**SAOUHSC_01847 (N-acetyltransferase domain-containing protein), Staphylococcus aureus**

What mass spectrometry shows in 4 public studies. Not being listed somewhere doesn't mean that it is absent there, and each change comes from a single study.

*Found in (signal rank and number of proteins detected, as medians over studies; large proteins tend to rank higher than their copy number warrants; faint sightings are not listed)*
- cultured cells | rank 1100 of 1600 (2 studies)

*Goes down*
- Staphylococcus aureus USA300 JE2 strains grown in Mueller-Hinton broth | monensin-resistant mutant 2 vs susceptible parent strain | 1.4x (n=2)

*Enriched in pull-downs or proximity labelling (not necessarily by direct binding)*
- streptavidin pull-downs of desthiobiotin-clicked proteins from Staphylococcus aureus NCTC 8325 cells | MpPPyneOX probe pull-down vs DMSO control pull-down | 2.3x (n=3)